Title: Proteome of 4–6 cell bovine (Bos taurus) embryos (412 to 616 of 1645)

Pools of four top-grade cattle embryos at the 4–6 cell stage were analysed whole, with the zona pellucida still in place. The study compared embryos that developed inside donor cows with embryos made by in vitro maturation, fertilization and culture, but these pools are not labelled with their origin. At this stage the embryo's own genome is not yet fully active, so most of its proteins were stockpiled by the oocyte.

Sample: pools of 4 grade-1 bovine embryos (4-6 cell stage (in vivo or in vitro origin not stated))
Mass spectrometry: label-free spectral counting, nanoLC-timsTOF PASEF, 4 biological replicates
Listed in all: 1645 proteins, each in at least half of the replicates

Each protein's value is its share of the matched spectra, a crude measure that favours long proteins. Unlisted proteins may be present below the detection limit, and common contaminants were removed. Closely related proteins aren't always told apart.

rank	gene name	accession	name	share (%)	seen in
412	DYNLRB1	Q3T140	Dynein light chain roadblock-type 1	0.058	4/4
413	ARFIP1	A0A3Q1LN78	ADP ribosylation factor interacting protein 1	0.057	4/4
414	GLO1	A4FUZ1	Lactoylglutathione lyase	0.057	4/4
415	YWHAQ	Q3SZI4	14-3-3 protein theta	0.057	4/4
416	FHIT	Q1KZG4	Bis(5'-adenosyl)-triphosphatase	0.057	4/4
417	CD81	Q3ZCD0	CD81 antigen	0.057	4/4
418	Ociad1	Q5E948	OCIA domain-containing protein 1	0.057	4/4
419	RPL18	Q5E973	Large ribosomal subunit protein eL18	0.057	4/4
420	KARS1	F1MMK8	Lysine--tRNA ligase	0.057	4/4
421	RTN4	F1N405	Reticulon	0.057	4/4
422	MRRF	Q0VCQ4	Ribosome-recycling factor, mitochondrial	0.057	4/4
423	ATP5PB	P13619	ATP synthase peripheral stalk subunit b, mitochondrial	0.057	4/4
424	WASHC4	G5E600	WASH complex subunit 4	0.057	4/4
425	LDHB	Q5E9B1	L-lactate dehydrogenase B chain	0.056	4/4
426	DPM1	Q1JQ93	Dolichol-phosphate mannosyltransferase subunit 1	0.056	4/4
427	IDH3B	O77784	Isocitrate dehydrogenase [NAD] subunit beta, mitochondrial	0.056	4/4
428	DECR1	F1N5J8	2,4-dienoyl-CoA reductase 1	0.056	4/4
429	ATL3	A5PJD6	ATL3 protein	0.056	4/4
430	TFG	Q3SX36	TFG protein	0.056	4/4
431	YWHAG	P68252	14-3-3 protein gamma	0.055	4/4
432	SCAMP3	Q58DR5	Secretory carrier-associated membrane protein 3	0.055	4/4
433	SMS	Q3SZA5	Spermine synthase	0.055	4/4
434	REXO2	A2VE52	Oligoribonuclease, mitochondrial	0.055	4/4
435	TXNDC5	A0A3Q1LUG9	Uncharacterized protein	0.055	4/4
436	PCMT1	P15246	Protein-L-isoaspartate(D-aspartate) O-methyltransferase	0.055	4/4
437	DNAJB11	Q3ZBA6	DnaJ homolog subfamily B member 11	0.055	4/4
438	UCHL3	Q2TBG8	Ubiquitin carboxyl-terminal hydrolase isozyme L3	0.055	4/4
439	BCL2L13	F1MNK0	BCL2 like 13	0.055	4/4
440	HTATIP2	Q3SX02	HIV-1 Tat interactive protein 2	0.054	4/4
441	RDH11	E1BM93	Retinol dehydrogenase 11	0.054	4/4
442	RAB18	Q0IIG8	Ras-related protein Rab-18	0.053	4/4
443	COX4I1	P00423	Cytochrome c oxidase subunit 4 isoform 1, mitochondrial	0.053	4/4
444	HAPLN3	A5PK97	HAPLN3 protein	0.053	4/4
445	CRYBG1	A0A3Q1MCW7	Crystallin beta-gamma domain containing 1	0.053	4/4
446	TMEM160	Q24JY6	Transmembrane protein 160	0.053	4/4
447	PGS1	Q2KJ28	CDP-diacylglycerol--glycerol-3-phosphate 3-phosphatidyltransferase, mitochondrial	0.053	4/4
448	CYC1	P00125	Cytochrome c1, heme protein, mitochondrial	0.053	4/4
449	KIF4A	F1MCP5	Kinesin motor domain-containing protein	0.053	4/4
450	OLA1	Q2HJ33	Obg-like ATPase 1	0.053	4/4
451	RPL23A	Q24JY1	Large ribosomal subunit protein uL23	0.053	4/4
452	HSD17B4	Q0IIL6	Hydroxysteroid (17-beta) dehydrogenase 4	0.053	4/4
453	CDC37	Q5EAC6	Hsp90 co-chaperone Cdc37	0.053	4/4
454	RACGAP1	E1BJP2	Rac GTPase activating protein 1	0.053	4/4
455	A0A3Q1LPG0	A0A3Q1LPG0	Ig-like domain-containing protein	0.053	4/4
456	RAB10	A6QLS9	RAB10 protein	0.053	4/4
457	LMAN1	F1ME46	Lectin, mannose binding 1	0.053	4/4
458	RAB5A	Q0IIG7	Ras-related protein Rab-5A	0.052	4/4
459	ALDH4A1	A7YWE4	Delta-1-pyrroline-5-carboxylate dehydrogenase, mitochondrial	0.052	4/4
460	FLNB	E1BKX7	Filamin B	0.052	4/4
461	EIF4A1	Q3SZ54	Eukaryotic initiation factor 4A-I	0.052	4/4
462	KGD4	P82908	Alpha-ketoglutarate dehydrogenase component 4	0.052	4/4
463	GCLC	A0A3Q1MN33	Gamma-ECS	0.051	4/4
464	NUFIP2	F1MXK2	Nuclear FMR1 interacting protein 2	0.05	4/4
465	NFS1	A5PKG4	Cysteine desulfurase, mitochondrial	0.05	4/4
466	COPS3	A6H7B5	COP9 signalosome complex subunit 3	0.05	4/4
467	G3N0V0	G3N0V0	Uncharacterized protein	0.05	4/4
468	ATP2B1	A0A3Q1ND98	Calcium-transporting ATPase	0.05	4/4
469	AGT	P01017	Angiotensinogen	0.05	4/4
470	SLC25A1	A0A3Q1MTZ5	Tricarboxylate transport protein, mitochondrial	0.05	4/4
471	CHP1	Q3SYS6	Calcineurin B homologous protein 1	0.05	4/4
472	RAD50	G3X6W2	RAD50 double strand break repair protein	0.05	4/4
473	TUBB2A	E1BJB1	Tubulin beta chain	0.05	4/4
474	LRRC59	Q5E9X4	Leucine-rich repeat-containing protein 59	0.05	4/4
475	CFL2	Q148F1	Cofilin-2	0.05	4/4
476	EHD1	Q5E9R3	EH domain-containing protein 1	0.05	4/4
477	ALDOA	A0A3Q1LMG1	Fructose-bisphosphate aldolase	0.05	4/4
478	FAM21A	F1MTG3	CAP-ZIP_m domain-containing protein	0.049	4/4
479	COPE	Q28104	Coatomer subunit epsilon	0.049	4/4
480	FKBP8	A0A3Q1LK42	Peptidylprolyl isomerase	0.049	4/4
481	VARS1	E1BLV6	Valyl-tRNA synthetase	0.049	4/4
482	NAXD	E1BNQ4	ATP-dependent (S)-NAD(P)H-hydrate dehydratase	0.048	4/4
483	HIBCH	Q2HJ73	3-hydroxyisobutyryl-CoA hydrolase, mitochondrial	0.048	4/4
484	SIRT5	Q3ZBQ0	NAD-dependent protein deacylase sirtuin-5, mitochondrial	0.048	4/4
485	CDH3	E1BGT1	Cadherin-3	0.048	4/4
486	KIF20A	Q29RT6	Kinesin-like protein KIF20A	0.048	4/4
487	RPL6	Q58DQ3	Large ribosomal subunit protein eL6	0.048	4/4
488	OSBPL1A	E1BLV1	Oxysterol-binding protein	0.048	4/4
489	RABGAP1	F1N746	Uncharacterized protein	0.048	4/4
490	GNAI1	P63097	Guanine nucleotide-binding protein G(i) subunit alpha-1	0.048	4/4
491	LARS1	A0A3S5ZPT9	Leucyl-tRNA synthetase	0.048	4/4
492	NDUFS3	P23709	NADH dehydrogenase [ubiquinone] iron-sulfur protein 3, mitochondrial	0.047	4/4
493	CRYZ	O97764	Zeta-crystallin	0.047	4/4
494	PSMD1	A7MBA2	26S proteasome non-ATPase regulatory subunit 1	0.047	4/4
495	ARL8B	Q2KI07	ADP-ribosylation factor-like protein 8B	0.047	4/4
496	SLC25A22	Q08DK4	Mitochondrial glutamate carrier 1	0.047	3/4
497	ANXA4	P13214	Annexin A4	0.047	4/4
498	AAAS	F6QCG0	Aladin WD repeat nucleoporin	0.047	4/4
499	MYDGF	P62248	Myeloid-derived growth factor	0.047	4/4
500	LGALS3	A6QLZ0	Galectin	0.047	4/4
501	AGK	A0A3Q1MFM9	Acylglycerol kinase	0.047	4/4
502	DNAJC3	Q27968	DnaJ homolog subfamily C member 3	0.047	4/4
503	ARF1/ARF3	P84080	ADP-ribosylation factor 1	0.047	4/4
504	COPZ1	P35604	Coatomer subunit zeta-1	0.047	4/4
505	CFL1	Q5E9F7	Cofilin-1	0.047	4/4
506	CAD	F1MVC0	Aspartate carbamoyltransferase	0.047	4/4
507	ABHD12	Q08DW9	Lysophosphatidylserine lipase ABHD12	0.047	4/4
508	CYB5R1	Q3MHW9	NADH-cytochrome b5 reductase 1	0.046	4/4
509	COBLL1	A0A3Q1MCY4	Cobl domain-containing protein	0.046	4/4
510	APOO	Q148H0	MICOS complex subunit MIC26	0.046	4/4
511	DSP	E1BKT9	Desmoplakin	0.046	3/4
512	LNPK	A0A3Q1MAH3	Endoplasmic reticulum junction formation protein lunapark	0.046	4/4
513	ACTA2/ACTA1/ACTC1/…	P62739	Actin, aortic smooth muscle	0.046	3/4
514	SLC25A12	A0A3Q1M9V5	Solute carrier family 25 member 12	0.046	4/4
515	STRA6	Q0V8E7	Receptor for retinol uptake STRA6	0.046	4/4
516	NBR1	A6QQS9	NBR1 autophagy cargo receptor	0.046	4/4
517	GYG1	A0A3Q1NLJ5	Glycogenin 1	0.046	4/4
518	RPL9	Q3SYR7	Large ribosomal subunit protein uL6	0.046	4/4
519	GNB1	P62871	Guanine nucleotide-binding protein G(I)/G(S)/G(T) subunit beta-1	0.046	4/4
520	CCDC22	Q1RMI8	Coiled-coil domain-containing protein 22	0.046	4/4
521	MARS1	Q2T9L8	Methionine--tRNA ligase, cytoplasmic	0.046	4/4
522	ITGA2	P53710	Integrin alpha-2	0.046	4/4
523	PCNA	Q3ZBW4	Proliferating cell nuclear antigen	0.046	4/4
524	COPS4	Q3SZA0	COP9 signalosome complex subunit 4	0.046	4/4
525	SEC31A	E1BMP2	SEC31 homolog A, COPII coat complex component	0.045	4/4
526	PGD	A0A3S5ZPM3	6-phosphogluconate dehydrogenase, decarboxylating	0.045	4/4
527	GSTP1	P28801	Glutathione S-transferase P	0.045	4/4
528	ARPC3	Q3T035	Actin-related protein 2/3 complex subunit 3	0.045	4/4
529	COMMD8	F1N7D3	COMM domain containing 8	0.045	4/4
530	GLUD1	P00366	Glutamate dehydrogenase 1, mitochondrial	0.045	4/4
531	KNG2	P01045	Kininogen-2	0.045	4/4
532	VAMP7	Q17QI5	Vesicle-associated membrane protein 7	0.045	4/4
533	SEC23A	A2VDL8	Protein transport protein Sec23A	0.044	4/4
534	EIF3J	Q0VCU8	Eukaryotic translation initiation factor 3 subunit J	0.044	4/4
535	PSMA5	Q5E987	Proteasome subunit alpha type-5	0.044	4/4
536	RACK1	P63243	Small ribosomal subunit protein RACK1	0.044	4/4
537	FBXW7	F1MNN4	F-box/WD repeat-containing protein 7	0.043	4/4
538	FKBP2	Q32PA9	Peptidyl-prolyl cis-trans isomerase FKBP2	0.043	4/4
539	PSMA2	Q3T0Y5	Proteasome subunit alpha type-2	0.043	4/4
540	H2AC20	A1A4R1	Histone H2A type 2-C	0.043	4/4
541	RPL26	P61257	Large ribosomal subunit protein uL24	0.043	4/4
542	CLTA	P04973	Clathrin light chain A	0.043	4/4
543	RPS2	O18789	Small ribosomal subunit protein uS5	0.043	4/4
544	DNAJA2	Q2HJ94	DnaJ homolog subfamily A member 2	0.043	4/4
545	DHX36	Q05B79	ATP-dependent DNA/RNA helicase DHX36	0.043	4/4
546	ATP1B1	G3MWR4	Sodium/potassium-transporting ATPase subunit beta	0.043	4/4
547	NUCB1	Q0P569	Nucleobindin-1	0.043	4/4
548	LOC508073	G3MYS0	MAGE domain-containing protein	0.043	4/4
549	WEE2	F1MZD1	Wee1-like protein kinase	0.043	4/4
550	ACTR3	P61157	Actin-related protein 3	0.043	4/4
551	RAB3C	P10949	Ras-related protein Rab-3C	0.043	4/4
552	SPG21	Q8MJJ1	Maspardin	0.043	3/4
553	ASAH1	Q17QB3	Acid ceramidase	0.043	4/4
554	DDX1	Q0IIK5	ATP-dependent RNA helicase DDX1	0.043	4/4
555	CCDC93	A4IFE0	Coiled-coil domain-containing protein 93	0.043	4/4
556	FLOT2	A6QLR4	Flotillin-2	0.043	4/4
557	MMAB	Q58D49	Corrinoid adenosyltransferase MMAB	0.043	4/4
558	ACADS	A0A3Q1LHA3	Short-chain-specific acyl-CoA dehydrogenase, mitochondrial	0.043	4/4
559	SUN1	G3MWU2	SUN domain-containing protein	0.042	4/4
560	RDX	Q32LP2	Radixin	0.042	4/4
561	STX6	A2VE18	STX6 protein	0.042	3/4
562	E1BEG2	E1BEG2	Heterogeneous nuclear ribonucleoprotein A3	0.042	3/4
563	AIMP1	F6PWM7	Aminoacyl tRNA synthetase complex interacting multifunctional protein 1	0.042	4/4
564	ARF6	G3N3N1	ADP-ribosylation factor 6	0.042	3/4
565	NSFL1C	Q3SZC4	NSFL1 cofactor p47	0.042	4/4
566	EPS15	A5D7I1	EPS15 protein	0.042	4/4
567	ZW10	Q0P5L6	ZW10, kinetochore associated, homolog (Drosophila)	0.042	4/4
568	SURF4	A7YY49	Surfeit locus protein 4	0.042	4/4
569	ACTR1A	F2Z4F0	Actin related protein 1A	0.042	4/4
570	SYPL1	A0A3S5ZPC1	Synaptophysin like 1	0.042	4/4
571	CAMK2D	Q2HJF7	Calcium/calmodulin-dependent protein kinase type II subunit delta	0.042	4/4
572	ADA	P56658	Adenosine deaminase	0.042	4/4
573	TPI1	Q5E956	Triosephosphate isomerase	0.042	4/4
574	USP28	A0A3Q1MAA7	Ubiquitin specific peptidase 28	0.041	4/4
575	RAB14	Q3ZBG1	Ras-related protein Rab-14	0.041	4/4
576	ACTN1	Q3B7N2	Alpha-actinin-1	0.041	4/4
577	PDCD5	Q2HJH9	Programmed cell death protein 5	0.041	4/4
578	ANXA2	P04272	Annexin A2	0.04	4/4
579	PTRHD1	Q3SZ85	Putative peptidyl-tRNA hydrolase PTRHD1	0.04	4/4
580	GNS	Q1LZH9	N-acetylglucosamine-6-sulfatase	0.04	4/4
581	SHFL	Q32L09	Shiftless antiviral inhibitor of ribosomal frameshifting protein homolog	0.04	4/4
582	RAB27A	A6QLB1	Small monomeric GTPase	0.04	4/4
583	RPS3	Q3T169	Small ribosomal subunit protein uS3	0.04	4/4
584	CSNK2A1	P68399	Casein kinase II subunit alpha	0.04	4/4
585	SFXN4	Q3T0M2	Sideroflexin-4	0.04	4/4
586	RAB3GAP2	G5E601	RAB3 GTPase activating non-catalytic protein subunit 2	0.04	4/4
587	RPL3	P39872	Large ribosomal subunit protein uL3	0.04	4/4
588	GBA1	Q2KHZ8	Lysosomal acid glucosylceramidase	0.04	4/4
589	COX5A	P00426	Cytochrome c oxidase subunit 5A, mitochondrial	0.04	4/4
590	FAHD2A/FAHD2B	F1MLX0	Oxaloacetate tautomerase FAHD2A, mitochondrial	0.039	3/4
591	ATP2A2	A0A3Q1M9U0	Calcium-transporting ATPase	0.039	4/4
592	CTTN	Q1RMR3	Cortactin	0.039	4/4
593	GTF2B	Q2KIN8	Transcription initiation factor IIB	0.039	4/4
594	PSMC1	A0A3Q1LUA4	Proteasome 26S subunit, ATPase 1	0.039	4/4
595	COQ9	Q2NL34	Ubiquinone biosynthesis protein COQ9, mitochondrial	0.039	4/4
596	FKBP4	Q9TRY0	Peptidyl-prolyl cis-trans isomerase FKBP4	0.039	4/4
597	CDK1	P48734	Cyclin-dependent kinase 1	0.039	4/4
598	ACADM	Q3SZB4	Medium-chain specific acyl-CoA dehydrogenase, mitochondrial	0.039	4/4
599	IGF2BP2	E1BFI4	Insulin like growth factor 2 mRNA binding protein 2	0.039	4/4
600	ACSL4	F1MBW3	Acyl-CoA synthetase long chain family member 4	0.039	4/4
601	UBR4	E1BHT5	Ubiquitin protein ligase E3 component n-recognin 4	0.039	4/4
602	MICAL2	F1MF74	[F-actin]-monooxygenase MICAL2	0.039	4/4
603	PSMD12	Q2KJ25	26S proteasome non-ATPase regulatory subunit 12	0.039	4/4
604	PSMD3	Q2KJ46	26S proteasome non-ATPase regulatory subunit 3	0.039	4/4
605	PSMA7	Q3ZBG0	Proteasome subunit alpha type-7	0.039	4/4
606	ATP5ME	Q00361	ATP synthase F(0) complex subunit e, mitochondrial	0.039	4/4
607	ST13	A0A3Q1MQM3	ST13 Hsp70 interacting protein	0.039	4/4
608	RUVBL1	A7MBG8	RuvB-like helicase	0.038	4/4
609	TRIM32	Q0VCP5	Tripartite motif-containing 32	0.038	4/4
610	A1BG	Q2KJF1	Alpha-1B-glycoprotein	0.038	4/4
611	GRHPR	F1MB84	Glyoxylate and hydroxypyruvate reductase	0.038	4/4
612	ERLIN1	G3N0U8	ER lipid raft associated 1	0.038	4/4
613	CKAP4	F1ME65	Cytoskeleton associated protein 4	0.038	4/4
614	RPL4	Q58DW0	Large ribosomal subunit protein uL4	0.038	4/4
615	NDUFV2	P04394	NADH dehydrogenase [ubiquinone] flavoprotein 2, mitochondrial	0.038	4/4
616	BMP15	Q6PX77	Bone morphogenetic protein 15	0.038	4/4